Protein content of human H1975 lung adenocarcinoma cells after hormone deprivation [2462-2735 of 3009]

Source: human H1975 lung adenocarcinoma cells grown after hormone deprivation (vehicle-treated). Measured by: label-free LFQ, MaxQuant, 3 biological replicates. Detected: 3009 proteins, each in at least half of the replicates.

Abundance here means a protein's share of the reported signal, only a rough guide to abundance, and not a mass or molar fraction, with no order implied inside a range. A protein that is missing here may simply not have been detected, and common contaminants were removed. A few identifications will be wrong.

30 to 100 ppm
gene	accession	protein
AAAS	Q9NRG9	Aladin
AAR2	Q9Y312	Protein AAR2 homolog
AASDHPPT	Q9NRN7	L-aminoadipate-semialdehyde dehydrogenase-phosphopantetheinyl transferase
ABCF3	Q9NUQ8	ATP-binding cassette sub-family F member 3
ACADSB	P45954	Short/branched chain specific acyl-CoA dehydrogenase, mitochondrial
ADAM15	Q13444	Disintegrin and metalloproteinase domain-containing protein 15
AFG2A	Q8NB90	ATPase family gene 2 protein homolog A
ALDH16A1	Q8IZ83	Aldehyde dehydrogenase family 16 member A1
ALDH2	P05091	Aldehyde dehydrogenase, mitochondrial
ANKRD13A	Q8IZ07	Ankyrin repeat domain-containing protein 13A
ANXA6	P08133	Annexin A6
AP1S1	P61966	AP-1 complex subunit sigma-1A
AP2A2	O94973	AP-2 complex subunit alpha-2
ARFGAP3	Q9NP61	ADP-ribosylation factor GTPase-activating protein 3
ARFIP1	P53367	Arfaptin-1
ARHGAP18	Q8N392	Rho GTPase-activating protein 18
ARHGEF2	Q92974	Rho guanine nucleotide exchange factor 2
ARL2BP	Q9Y2Y0	ADP-ribosylation factor-like protein 2-binding protein
ARMC1	Q9NVT9	Armadillo repeat-containing protein 1
ARMC9	Q7Z3E5	LisH domain-containing protein ARMC9
ATG7	O95352	Ubiquitin-like modifier-activating enzyme ATG7
ATP2B4	P23634	Plasma membrane calcium-transporting ATPase 4
ATP5MG	O75964	ATP synthase F(0) complex subunit g, mitochondrial
B4GALT1	P15291	Beta-1,4-galactosyltransferase 1
BAG5	Q9UL15	BAG family molecular chaperone regulator 5
BCAM	P50895	Basal cell adhesion molecule
BCS1L	Q9Y276	Mitochondrial chaperone BCS1
BMS1	Q14692	Ribosome biogenesis protein BMS1 homolog
BRAT1	Q6PJG6	Integrator complex assembly factor BRAT1
CASP2	P42575	Caspase-2
CD320	Q9NPF0	CD320 antigen
CDC42EP1	Q00587	Cdc42 effector protein 1
CDC73	Q6P1J9	Parafibromin
CDK11B	P21127	Cyclin-dependent kinase 11B
CGGBP1	Q9UFW8	CGG triplet repeat-binding protein 1
CHRAC1	Q9NRG0	Chromatin accessibility complex protein 1
CLPB	Q9H078	Mitochondrial disaggregase
CNOT9	Q92600	CCR4-NOT transcription complex subunit 9
CNPY4	Q8N129	Protein canopy homolog 4
COA4	Q9NYJ1	Cytochrome c oxidase assembly factor 4 homolog, mitochondrial
COA7	Q96BR5	Cytochrome c oxidase assembly factor 7
COMTD1	Q86VU5	Catechol O-methyltransferase domain-containing protein 1
CPNE2	Q96FN4	Copine-2
CSTF2T	Q9H0L4	Cleavage stimulation factor subunit 2 tau variant
CUL2	Q13617	Cullin-2
DCUN1D1	Q96GG9	DCN1-like protein 1
DDX41	Q9UJV9	Probable ATP-dependent RNA helicase DDX41
DDX52	Q9Y2R4	Probable ATP-dependent RNA helicase DDX52
DHX16	O60231	Pre-mRNA-splicing factor ATP-dependent RNA helicase DHX16
DLGAP4	Q9Y2H0	Disks large-associated protein 4
DNAJB12	Q9NXW2	DnaJ homolog subfamily B member 12
DNAJC17	Q9NVM6	DnaJ homolog subfamily C member 17
DPH2	Q9BQC3	2-(3-amino-3-carboxypropyl)histidine synthase subunit 2
DTD1	Q8TEA8	D-aminoacyl-tRNA deacylase 1
DTX3L	Q8TDB6	E3 ubiquitin-protein ligase DTX3L
EDC3	Q96F86	Enhancer of mRNA-decapping protein 3
EIF2B3	Q9NR50	Translation initiation factor eIF2B subunit gamma
ELP1	O95163	Elongator complex protein 1
EPB41L1	Q9H4G0	Band 4.1-like protein 1
EPHB2	P29323	Ephrin type-B receptor 2
EPS15L1	Q9UBC2	Epidermal growth factor receptor substrate 15-like 1
EPS8L2	Q9H6S3	Epidermal growth factor receptor kinase substrate 8-like protein 2
ERAP2	Q6P179	Endoplasmic reticulum aminopeptidase 2
ERC1	Q8IUD2	ELKS/Rab6-interacting/CAST family member 1
EXOC1	Q9NV70	Exocyst complex component 1
EXOSC8	Q96B26	Exosome complex component RRP43
FKBP14	Q9NWM8	Peptidyl-prolyl cis-trans isomerase FKBP14
FKBP5	Q13451	Peptidyl-prolyl cis-trans isomerase FKBP5
FMR1	Q06787	Fragile X messenger ribonucleoprotein 1
FRG1	Q14331	Protein FRG1
GAK	O14976	Cyclin-G-associated kinase
GAPVD1	Q14C86	GTPase-activating protein and VPS9 domain-containing protein 1
GBA1	P04062	Lysosomal acid glucosylceramidase
GBF1	Q92538	Golgi-specific brefeldin A-resistance guanine nucleotide exchange factor 1
GBP1	P32455	Guanylate-binding protein 1
GEMIN2	O14893	Gem-associated protein 2
GFUS	Q13630	GDP-L-fucose synthase
GGA1	Q9UJY5	ADP-ribosylation factor-binding protein GGA1
GLB1	P16278	Beta-galactosidase
GLYR1	Q49A26	Cytokine-like nuclear factor N-PAC
GOLGA1	Q92805	Golgin subfamily A member 1
GOLGA3	Q08378	Golgin subfamily A member 3
GOSR2	O14653	Golgi SNAP receptor complex member 2
GSR	P00390	Glutathione reductase, mitochondrial
GTF3C3	Q9Y5Q9	General transcription factor 3C polypeptide 3
HAX1	O00165	HCLS1-associated protein X-1
HDHD3	Q9BSH5	Haloacid dehalogenase-like hydrolase domain-containing protein 3
HEATR3	Q7Z4Q2	HEAT repeat-containing protein 3
HEBP2	Q9Y5Z4	Heme-binding protein 2
HEXA	P06865	Beta-hexosaminidase subunit alpha
HIP1R	O75146	Huntingtin-interacting protein 1-related protein
HNRNPLL	Q8WVV9	Heterogeneous nuclear ribonucleoprotein L-like
HOOK2	Q96ED9	Protein Hook homolog 2
HPDL	Q96IR7	4-hydroxyphenylpyruvate dioxygenase-like protein
IFI35	P80217	Interferon-induced 35 kDa protein
IPO11	Q9UI26	Importin-11
ISCA2	Q86U28	Iron-sulfur cluster assembly 2 homolog, mitochondrial
ISOC1	Q96CN7	Isochorismatase domain-containing protein 1
ISY1	Q9ULR0	Pre-mRNA-splicing factor ISY1 homolog
ITGB4	P16144	Integrin beta-4
JUN	P05412	Transcription factor Jun
KEAP1	Q14145	Kelch-like ECH-associated protein 1
KIF21A	Q7Z4S6	Kinesin-like protein KIF21A
KIF2C	Q99661	Kinesin-like protein KIF2C
KRI1	Q8N9T8	Protein KRI1 homolog
KRR1	Q13601	KRR1 small subunit processome component homolog
L3HYPDH	Q96EM0	Trans-3-hydroxy-L-proline dehydratase
LIG3	P49916	DNA ligase 3
LRBA	P50851	Lipopolysaccharide-responsive and beige-like anchor protein
LSG1	Q9H089	Large subunit GTPase 1 homolog
LSM14B	Q9BX40	Protein LSM14 homolog B
LYN	P07948	Tyrosine-protein kinase Lyn
LZIC	Q8WZA0	Protein LZIC
MCCC1	Q96RQ3	Methylcrotonoyl-CoA carboxylase subunit alpha, mitochondrial
MCMBP	Q9BTE3	Mini-chromosome maintenance complex-binding protein
MDN1	Q9NU22	Midasin
METAP2	P50579	Methionine aminopeptidase 2
METTL16	Q86W50	RNA N(6)-adenosine-methyltransferase METTL16
MFSD10	Q14728	Major facilitator superfamily domain-containing protein 10
MIPEP	Q99797	Mitochondrial intermediate peptidase
MLF2	Q15773	Myeloid leukemia factor 2
MPHOSPH6	Q99547	M-phase phosphoprotein 6
MRPL19	P49406	Large ribosomal subunit protein bL19m
MRPL21	Q7Z2W9	Large ribosomal subunit protein bL21m
MRPL9	Q9BYD2	Large ribosomal subunit protein bL9m
MRPS16	Q9Y3D3	Small ribosomal subunit protein bS16m
MRTFB	Q9ULH7	Myocardin-related transcription factor B
MTHFD1L	Q6UB35	Monofunctional C1-tetrahydrofolate synthase, mitochondrial
MVD	P53602	Diphosphomevalonate decarboxylase
MYO6	Q9UM54	Unconventional myosin-VI
NAA25	Q14CX7	N-alpha-acetyltransferase 25, NatB auxiliary subunit
NARS2	Q96I59	Asparaginyl-tRNA synthetase
NBAS	A2RRP1	NBAS subunit of NRZ tethering complex
NCAPG2	Q86XI2	Condensin-2 complex subunit G2
NCKAP1	Q9Y2A7	Nck-associated protein 1
NDUFA12	Q9UI09	NADH dehydrogenase [ubiquinone] 1 alpha subcomplex subunit 12
NDUFB3	O43676	NADH dehydrogenase [ubiquinone] 1 beta subcomplex subunit 3
NDUFB8	O95169	NADH dehydrogenase [ubiquinone] 1 beta subcomplex subunit 8, mitochondrial
NDUFS7	O75251	NADH dehydrogenase [ubiquinone] iron-sulfur protein 7, mitochondrial
NELFA	Q9H3P2	Negative elongation factor A
NF2	P35240	Merlin
NFYB	P25208	Nuclear transcription factor Y subunit beta
NHLRC2	Q8NBF2	NHL repeat-containing protein 2
NIF3L1	Q9GZT8	NIF3-like protein 1
NMD3	Q96D46	60S ribosomal export protein NMD3
NOP14	P78316	Nucleolar protein 14
NOP9	Q86U38	Nucleolar protein 9
NOSIP	Q9Y314	Nitric oxide synthase-interacting protein
NSUN5	Q96P11	28S rRNA (cytosine-C(5))-methyltransferase
NT5C3A	Q9H0P0	Cytosolic 5'-nucleotidase 3A
NT5DC1	Q5TFE4	5'-nucleotidase domain-containing protein 1
NUBP1	P53384	Cytosolic Fe-S cluster assembly factor NUBP1
NUP107	P57740	Nuclear pore complex protein Nup107
NUP35	Q8NFH5	Nucleoporin NUP35
NUP88	Q99567	Nuclear pore complex protein Nup88
OAS3	Q9Y6K5	2'-5'-oligoadenylate synthase 3
ORC2	Q13416	Origin recognition complex subunit 2
OSBPL8	Q9BZF1	Oxysterol-binding protein-related protein 8
PACSIN3	Q9UKS6	Protein kinase C and casein kinase substrate in neurons protein 3
PALS1	Q8N3R9	Protein PALS1
PBK	Q96KB5	Lymphokine-activated killer T-cell-originated protein kinase
PBXIP1	Q96AQ6	Pre-B-cell leukemia transcription factor-interacting protein 1
PDCD4	Q53EL6	Programmed cell death protein 4
PDIA5	Q14554	Protein disulfide-isomerase A5
PEF1	Q9UBV8	Peflin
PI4KA	P42356	Phosphatidylinositol 4-kinase alpha
PIH1D1	Q9NWS0	PIH1 domain-containing protein 1
PITPNA	Q00169	Phosphatidylinositol transfer protein alpha isoform
PLCB3	Q01970	1-phosphatidylinositol 4,5-bisphosphate phosphodiesterase beta-3
PLK1	P53350	Serine/threonine-protein kinase PLK1
POGLUT3	Q7Z4H8	Protein O-glucosyltransferase 3
POLA1	P09884	DNA polymerase alpha catalytic subunit
POLD1	P28340	DNA polymerase delta catalytic subunit
POLD2	P49005	DNA polymerase delta subunit 2
POLR1A	O95602	DNA-directed RNA polymerase I subunit RPA1
POLR2D	O15514	DNA-directed RNA polymerase II subunit RPB4
PPAT	Q06203	Amidophosphoribosyltransferase
PPIL3	Q9H2H8	Peptidyl-prolyl cis-trans isomerase-like 3
PPM1A	P35813	Protein phosphatase 1A
PPP1R10	Q96QC0	Serine/threonine-protein phosphatase 1 regulatory subunit 10
PPP5C	P53041	Serine/threonine-protein phosphatase 5
PRCC	Q92733	Proline-rich protein PRCC
PREP	P48147	Prolyl endopeptidase
PRKACA	P17612	cAMP-dependent protein kinase catalytic subunit alpha
PRP4K	Q13523	Serine/threonine-protein kinase PRP4 homolog
PRXL2C	Q7RTV5	Peroxiredoxin-like 2C
PSMB10	P40306	Proteasome subunit beta type-10
PTCD1	O75127	Pentatricopeptide repeat-containing protein 1, mitochondrial
PTCD3	Q96EY7	Small ribosomal subunit protein mS39
PTPN12	Q05209	Tyrosine-protein phosphatase non-receptor type 12
PURA	Q00577	Transcriptional activator protein Pur-alpha
RAB18	Q9NP72	Ras-related protein Rab-18
RAB27A	P51159	Ras-related protein Rab-27A
RAB3GAP2	Q9H2M9	Rab3 GTPase-activating protein non-catalytic subunit
RAB5A	P20339	Ras-related protein Rab-5A
RBM26	Q5T8P6	RNA-binding protein 26
RBM34	P42696	RNA-binding protein 34
RCE1	Q9Y256	CAAX prenyl protease 2
REPS1	Q96D71	RalBP1-associated Eps domain-containing protein 1
RFC1	P35251	Replication factor C subunit 1
RIC8A	Q9NPQ8	Chaperone Ric-8A
RIF1	Q5UIP0	Telomere-associated protein RIF1
RIOX2	Q8IUF8	Ribosomal oxygenase 2
RIPK2	O43353	Receptor-interacting serine/threonine-protein kinase 2
RNF20	Q5VTR2	E3 ubiquitin-protein ligase BRE1A
RO60	P10155	RNA-binding protein RO60
RPP30	P78346	Ribonuclease P protein subunit p30
RPRD2	Q5VT52	Regulation of nuclear pre-mRNA domain-containing protein 2
SAFB2	Q14151	Scaffold attachment factor B2
SAMHD1	Q9Y3Z3	Deoxynucleoside triphosphate triphosphohydrolase SAMHD1
SAP30BP	Q9UHR5	SAP30-binding protein
SDHAF2	Q9NX18	Succinate dehydrogenase assembly factor 2, mitochondrial
SEC24A	O95486	Protein transport protein Sec24A
SEC62	Q99442	Translocation protein SEC62
SETD3	Q86TU7	Actin-histidine N-methyltransferase
SHTN1	A0MZ66	Shootin-1
SIN3A	Q96ST3	Paired amphipathic helix protein Sin3a
SKIC2	Q15477	Superkiller complex protein 2
SLC25A10	Q9UBX3	Mitochondrial dicarboxylate carrier
SLC25A22	Q9H936	Mitochondrial glutamate carrier 1
SLC27A3	Q5K4L6	Long-chain fatty acid transport protein 3
SLC30A1	Q9Y6M5	Proton-coupled zinc antiporter SLC30A1
SLC39A7	Q92504	Zinc transporter SLC39A7
SLC44A2	Q8IWA5	Choline transporter-like protein 2
SLFN5	Q08AF3	Schlafen family member 5
SMAD2	Q15796	Mothers against decapentaplegic homolog 2
SMPD4	Q9NXE4	Sphingomyelin phosphodiesterase 4
SNAPIN	O95295	SNARE-associated protein Snapin
SNTB2	Q13425	Beta-2-syntrophin
SNX6	Q9UNH7	Sorting nexin-6
SSU72	Q9NP77	RNA polymerase II subunit A C-terminal domain phosphatase SSU72
STX10	O60499	Syntaxin-10
STX3	Q13277	Syntaxin-3
STX8	Q9UNK0	Syntaxin-8
SUCLA2	Q9P2R7	Succinate--CoA ligase [ADP-forming] subunit beta, mitochondrial
TAP2	Q03519	Antigen peptide transporter 2
TASOR	Q9UK61	Protein TASOR
TBCE	Q15813	Tubulin-specific chaperone E
TCAF1	Q9Y4C2	TRPM8 channel-associated factor 1
TDRKH	Q9Y2W6	Tudor and KH domain-containing protein
TEX264	Q9Y6I9	Testis-expressed protein 264
TFB2M	Q9H5Q4	Dimethyladenosine transferase 2, mitochondrial
THOC3	Q96J01	THO complex subunit 3
TIMELESS	Q9UNS1	Protein timeless homolog
TIMM22	Q9Y584	Mitochondrial import inner membrane translocase subunit Tim22
TMEM165	Q9HC07	Putative divalent cation/proton antiporter TMEM165
TMF1	P82094	TATA element modulatory factor
TNPO2	O14787	Transportin-2
TOLLIP	Q9H0E2	Toll-interacting protein
TOR1A	O14656	Torsin-1A
TPRKB	Q9Y3C4	EKC/KEOPS complex subunit TPRKB
TRMT5	Q32P41	tRNA (guanine(37)-N(1))-methyltransferase
TSPO	P30536	Translocator protein
TSSC4	Q9Y5U2	U5 small nuclear ribonucleoprotein TSSC4
TSTD1	Q8NFU3	Thiosulfate:glutathione sulfurtransferase
TXNDC9	O14530	Thioredoxin domain-containing protein 9
UBLCP1	Q8WVY7	Ubiquitin-like domain-containing CTD phosphatase 1
UBXN4	Q92575	UBX domain-containing protein 4
UFL1	O94874	E3 UFM1-protein ligase 1
USP15	Q9Y4E8	Ubiquitin carboxyl-terminal hydrolase 15
UTP20	O75691	Small subunit processome component 20 homolog
VASN	Q6EMK4	Vasorin
VPS45	Q9NRW7	Vacuolar protein sorting-associated protein 45
VPS53	Q5VIR6	Vacuolar protein sorting-associated protein 53 homolog
WAPL	Q7Z5K2	Wings apart-like protein homolog
WASL	O00401	Actin nucleation-promoting factor WASL
WDR11	Q9BZH6	WD repeat-containing protein 11
WDR74	Q6RFH5	WD repeat-containing protein 74
WDR75	Q8IWA0	WD repeat-containing protein 75
XPO7	Q9UIA9	Exportin-7
YME1L1	Q96TA2	ATP-dependent zinc metalloprotease YME1L1
ZCCHC8	Q6NZY4	Zinc finger CCHC domain-containing protein 8
ZNF813	Q6ZN06	Zinc finger protein 813
ZSCAN18	Q8TBC5	Zinc finger and SCAN domain-containing protein 18